O-Methyltyrosine

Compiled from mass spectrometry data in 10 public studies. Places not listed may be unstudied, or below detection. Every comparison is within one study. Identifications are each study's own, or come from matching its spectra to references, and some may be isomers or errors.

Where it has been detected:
- skeletal muscle (Bos taurus)  2 studies
- right ventricle (Rattus norvegicus)  2 studies
- fallopian tube epithelial cells (Homo sapiens)  1 study
- ovarian cancer cells (Homo sapiens)  1 study
- cecal contents (Mus musculus)  1 study
- cecal contents (Mus musculus with Clostridioides difficile)  1 study
- cultured kidney cells (Mus musculus)  1 study
- heart (Mus musculus)  1 study
- colon mucosa (Mus musculus)  1 study
- gastrocnemius muscle (Mus musculus)  1 study

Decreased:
- 30 h after C. difficile challenge vs before challenge [cecal content of cefoperazone-treated adult C57BL/6 mice]: 3.2-fold (n=7)